GEM-interacting protein (GMIP), Homo sapiens [Q9P107] (entries 1 to 187 of 375)

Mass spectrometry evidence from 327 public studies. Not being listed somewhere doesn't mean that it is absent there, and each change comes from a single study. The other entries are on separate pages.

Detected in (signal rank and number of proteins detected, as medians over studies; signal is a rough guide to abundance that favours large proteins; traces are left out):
* sputum | rank 370 of 2600 (1 study)
* neutrophils | rank 690 of 2900 (5 studies, 440 to 940)
* CD4+ CAR-T cells | rank 970 of 5100 (1 study)
* iPSC-derived microglia | rank 1100 of 6700 (2 studies, 790 to 1500)
* peripheral blood mononuclear cells | rank 1100 of 5900 (5 studies, 800 to 1900)
* low-density neutrophils | rank 820 of 3200 (1 study)
* intermediate monocytes | rank 920 of 4100 (1 study)
* OCI-AML5 cells | rank 1100 of 5900 (1 study)
* decidua | rank 680 of 1900 (1 study)
* blood neutrophils | rank 930 of 3500 (10 studies, middle half 680 to 1000)
* kidney cortex | rank 560 of 960 (1 study)
* macrophages | rank 1100 of 3600 (2 studies, 830 to 1400)
* TEX cells | rank 1600 of 6800 (1 study)
* EOL-1 cells | rank 1500 of 5900 (1 study)
* mature monocyte-derived dendritic cells (Homo sapiens with human herpesvirus 2) | rank 1200 of 3800 (1 study)
* THP-1 macrophages (Homo sapiens with Vaccinia virus) | rank 1700 of 7200 (1 study)
* regulatory T cells | rank 1100 of 3100 (1 study)
* mature monocyte-derived dendritic cells (Homo sapiens with human herpesvirus 1) | rank 1200 of 3800 (1 study)
* bronchoalveolar lavage fluid | rank 1400 of 4600 (1 study)
* mature monocyte-derived dendritic cells | rank 1300 of 3800 (1 study)
* CD4+ T cells | rank 1900 of 7700 (3 studies, 1500 to 5200)
* conventional CD4+ T cells | rank 1200 of 3000 (1 study)
* monocytes | rank 1200 of 2900 (4 studies, 820 to 1300)
* MOLM-13 cells | rank 1700 of 5800 (3 studies, 1200 to 3500)
* induced regulatory T cells | rank 1300 of 3500 (1 study)
* monocytes (Homo sapiens with Zika virus) | rank 1200 of 2800 (1 study)
* AML blasts | rank 1700 of 5800 (2 studies, 1400 to 1900)
* monocyte-derived mature dendritic cells (Homo sapiens with Human alphaherpesvirus 1) | rank 1400 of 3900 (1 study)
* PL-21 cells | rank 1700 of 5700 (1 study)
* MV4-11 cells | rank 1800 of 6300 (6 studies, 1400 to 2500)
* CD3+ T cells | rank 1200 of 3100 (1 study)
* OCI-Ly1 cells | rank 2000 of 7900 (1 study)
* THP-1 cells (Homo sapiens with Mycobacterium marinum) | rank 1300 of 3100 (1 study)
* activated CD4+ T cells | rank 1400 of 3400 (1 study)
* THP-1 macrophages | rank 1600 of 4800 (8 studies, middle half 1500 to 2000)
* microglia | rank 2000 of 7200 (1 study)
* pleura | rank 1800 of 5500 (1 study)
* circulating osteoprogenitor cells | rank 1300 of 2900 (1 study)
* CD34+ hematopoietic stem/progenitor cells | rank 2000 of 7000 (1 study)
* monocyte-derived mature dendritic cells | rank 1500 of 3900 (1 study)
* memory T cells | rank 1800 of 5500 (1 study)
* KBM-7 cells | rank 2100 of 7500 (1 study)
* monocyte-derived mature dendritic cells (Homo sapiens with Human alphaherpesvirus 2) | rank 1500 of 3900 (1 study)
* OCI-AML2 cells | rank 1800 of 5200 (2 studies, 1500 to 2100)
* iPSC-derived neurons | rank 2100 of 6900 (5 studies, 860 to 4100)
* peripheral blood leukemia cells | rank 1900 of 5600 (3 studies, 1700 to 2300)
* naive T cells | rank 1900 of 5400 (1 study)
* ML-2 cells | rank 1900 of 5800 (1 study)
* Mono-Mac-6 cells | rank 2000 of 6000 (1 study)
* peripheral blood AML blasts | rank 1900 of 5500 (1 study)
* monocyte-derived macrophages | rank 1700 of 4300 (9 studies, middle half 1400 to 1900)
* EBC-1 cells | rank 2200 of 7100 (1 study)
* bone marrow | rank 1600 of 3800 (2 studies, 1000 to 2200)
* THP-1 cells | rank 1900 of 5500 (14 studies, middle half 1500 to 2700)
* blood platelets | rank 1600 of 3700 (2 studies, 1500 to 1700)
* monocyte-derived dendritic cells | rank 1200 of 2100 (1 study)
* AML cells | rank 2000 of 5800 (4 studies, 1200 to 4400)
* induced neurons | rank 2300 of 7600 (3 studies, 1600 to 3100)
* CD4+CCR6+ T cells | rank 1900 of 5000 (1 study)
* HL-60 cells | rank 2000 of 5400 (5 studies, 1200 to 2800)
* iPSC-derived macrophages | rank 2000 of 5300 (3 studies, 1800 to 2300)
* LM2 cells | rank 2400 of 7400 (1 study)
* leukemic stem/progenitor cells | rank 2500 of 7800 (1 study)
* NB4 cells | rank 2000 of 4900 (2 studies, 1500 to 2400)
* chronic lymphocytic leukemia cells | rank 1700 of 3800 (3 studies, 1100 to 1800)
* iPSC-derived neural cells | rank 2600 of 8300 (1 study)
* tonsil | rank 2000 of 5000 (1 study)
* OCI-AML3 cells | rank 1900 of 4300 (3 studies, 1200 to 2700)
* Kasumi-1 cells | rank 2000 of 5000 (2 studies, 1900 to 2200)
* SIG-M5 cells | rank 2200 of 5800 (1 study)
* RC-K8 cells | rank 2600 of 7800 (1 study)
* T cells | rank 1900 of 4000 (5 studies, 1400 to 2300)
* THP-1 cells (Homo sapiens with Semliki Forest virus) | rank 2100 of 4900 (1 study)
* RS4;11 cells | rank 2300 of 5800 (1 study)
* CD8+ CAR-T cells | rank 2400 of 6400 (1 study)
* thymus | rank 1700 of 3100 (1 study)
* melanoma | rank 2600 of 7300 (1 study)
* LS180 cells | rank 3200 of 11000 (1 study)
* MUTZ-3 cells | rank 2000 of 4200 (1 study)
* iPSC-derived dopaminergic neurons | rank 2900 of 8800 (1 study)
* PLB-985 cells | rank 2400 of 5900 (1 study)
* colon | rank 2200 of 4800 (3 studies, 2100 to 4800)
* iPSC-derived neuronal cells | rank 2800 of 7600 (1 study)
* MDA-MB-468 cells | rank 2600 of 6700 (3 studies, 2200 to 3100)
* WaGa cells (Homo sapiens with Merkel cell polyomavirus) | rank 2100 of 4200 (1 study)
* JJN-3 cells | rank 3000 of 8400 (1 study)
* SK-MEL-28 cells | rank 3500 of 11000 (1 study)
* SKM-1 cells | rank 2600 of 6000 (1 study)
* LS1034 cells | rank 3000 of 7900 (1 study)
* MM6 cells | rank 2600 of 5900 (1 study)
* vertebra bone marrow | rank 2500 of 5400 (1 study)
* breast tumor | rank 2800 of 6700 (1 study)
* Burkitt lymphoma tumor | rank 2400 of 4900 (1 study)
* MM.1S cells | rank 2900 of 7100 (2 studies, 1900 to 3900)
* lung | rank 3400 of 9800 (2 studies, 2600 to 4200)
* NALM-6 cells | rank 3100 of 8100 (1 study)
* CD8+ T cell clones | rank 1800 of 2800 (1 study)
* Ramos cells | rank 2900 of 6700 (2 studies, 2200 to 3500)
* RKO cells | rank 3000 of 7100 (4 studies, 2800 to 3400)
* SD-1 cells | rank 2700 of 5700 (1 study)
* vertebra | rank 2700 of 5700 (1 study)
* pelvis | rank 2600 of 5400 (1 study)
* mobilized peripheral blood CD34+ cells | rank 3200 of 8300 (1 study)
* ME-1 cells | rank 2700 of 5800 (1 study)
* pelvis bone marrow | rank 2600 of 5500 (1 study)
* platelets | rank 2200 of 3800 (2 studies, 2100 to 2400)
* U1 cells (Homo sapiens with Human immunodeficiency virus 1) | rank 3000 of 6400 (1 study)
* 1321N1 cells | rank 4000 of 11000 (1 study)
* liver metastasis | rank 3200 of 7000 (1 study)
* spleen | rank 2200 of 3200 (1 study)
* peripheral blood leukocytes | rank 2500 of 4100 (1 study)
* synovial membrane | rank 3300 of 7000 (1 study)
* skull | rank 2600 of 4200 (2 studies, 2100 to 3000)
* rectal cancer | rank 2500 of 4000 (1 study)
* BT-20 cells | rank 3600 of 8100 (1 study)
* K562 cells | rank 3500 of 7700 (6 studies, 2800 to 5500)
* patient-derived tumoroids | rank 3300 of 6600 (1 study)
* MEG-01 cells | rank 3500 of 7400 (1 study)
* bone marrow plasma cells | rank 3100 of 5900 (1 study)
* LS174T cells | rank 3100 of 6000 (1 study)
* pancreatic tumor | rank 3700 of 8200 (2 studies, 3400 to 4000)
* LP-1 cells | rank 3700 of 8100 (1 study)
* organotypic epidermis | rank 3400 of 6700 (1 study)
* JeKo-1 cells | rank 3100 of 5500 (1 study)
* colorectal tumor | rank 4200 of 10000 (1 study)
* NCI-H929 cells | rank 3900 of 8500 (1 study)
* skin | rank 2900 of 4700 (1 study)
* cultured cancer cells | rank 3900 of 8300 (1 study)
* U-937 cells | rank 3400 of 6100 (4 studies, 2900 to 4700)
* colorectal cancer organoids | rank 3400 of 6200 (1 study)
* Calu-3 cells (Homo sapiens with Severe acute respiratory syndrome coronavirus 2) | rank 3700 of 7400 (1 study)
* cultured breast cell line | rank 3700 of 6900 (1 study)
* HCCLM3 cells | rank 3400 of 5800 (1 study)
* HMy2.C1R cells | rank 3900 of 7700 (1 study)
* lung tumor | rank 3700 of 6800 (2 studies, 3500 to 3800)
* telencephalic organoids | rank 3400 of 5900 (1 study)
* breast | rank 3400 of 5900 (1 study)
* KG-1 cells | rank 3600 of 6000 (1 study)
* mesenchymal stem cells | rank 4000 of 7500 (1 study)
* BT-549 cells | rank 4100 of 7500 (1 study)
* cortical organoids | rank 3700 of 6100 (1 study)
* PC-3 cells | rank 4300 of 8300 (2 studies, 4000 to 4700)
* Jurkat cells | rank 4100 of 7500 (9 studies, middle half 3300 to 4300)
* MCF-7 cells | rank 4100 of 7400 (10 studies, middle half 3400 to 4200)
* HaCaT cells (Homo sapiens with Human alphaherpesvirus 1) | rank 3900 of 6600 (1 study)
* NCI-H1568 cells | rank 4100 of 7200 (1 study)
* OVSAHO cells | rank 3400 of 5000 (1 study)
* tumor | rank 3800 of 6200 (1 study)
* KM12C cells | rank 4000 of 6800 (1 study)
* HFFF-TERT fibroblasts (Homo sapiens with Human betaherpesvirus 5) | rank 4300 of 7800 (1 study)
* NB1 cells | rank 4000 of 6700 (1 study)
* H1299 cells | rank 4200 of 7500 (2 studies, 4200 to 4300)
* intestinal organoid monolayers (Homo sapiens with microbial community) | rank 3900 of 6300 (1 study)
* HUVEC-CS cells | rank 3800 of 5900 (1 study)
* double-positive cells | rank 3800 of 5800 (1 study)
* PSN1 cells | rank 4700 of 8900 (1 study)
* medulloblastoma | rank 4200 of 7200 (1 study)
* kidney tubular epithelial cells | rank 4800 of 9200 (1 study)
* PANC-1 cells | rank 3900 of 6200 (2 studies, 3500 to 4400)
* urothelial cells (Homo sapiens with BK polyomavirus) | rank 4300 of 7500 (1 study)
* K029A cells | rank 4100 of 6600 (1 study)
* urothelial cells | rank 4300 of 7500 (1 study)
* MEL202 R625G-DEG cells | rank 4500 of 7900 (1 study)
* Huh7 cells | rank 5000 of 9800 (3 studies, 3200 to 5800)
* colon goblet cells | rank 4100 of 6800 (1 study)
* placenta barrier model | rank 4300 of 7000 (1 study)
* luminal progenitor cells | rank 3900 of 5800 (1 study)
* renal proximal tubular epithelial cells | rank 4400 of 7500 (1 study)
* SEM cells | rank 4600 of 8100 (1 study)
* cerebral organoids | rank 4500 of 7700 (2 studies, 4000 to 4900)
* OPM-2 cells | rank 4600 of 8100 (1 study)
* MDA-MB-231 cells | rank 4500 of 7700 (7 studies, 3200 to 6200)
* renal proximal tubular epithelial cells (Homo sapiens with BK polyomavirus) | rank 4500 of 7500 (1 study)
* iPSC-derived endothelial cells | rank 4200 of 6700 (1 study)
* colon organoids | rank 4500 of 7500 (1 study)
* embryoid bodies | rank 4500 of 7200 (1 study)
* KM12SM cells | rank 4300 of 6700 (1 study)
* neurons | rank 4000 of 5800 (1 study)
* lymphoma cell lines | rank 5000 of 9100 (1 study)
* COR-L24 cells | rank 4900 of 8500 (1 study)
* pancreatic cancer cells | rank 4500 of 7000 (2 studies, 3600 to 5400)
* T24 cells | rank 4700 of 7700 (2 studies, 3200 to 6200)
* SaOS-2 cells | rank 4500 of 7000 (1 study)
* induced pluripotent stem cells | rank 4800 of 7900 (6 studies, 3500 to 5400)
* GP2d cells | rank 4300 of 6200 (1 study)
* adrenal gland | rank 4400 of 6300 (1 study)
* MCF7 and T47D cells | rank 4800 of 7400 (1 study)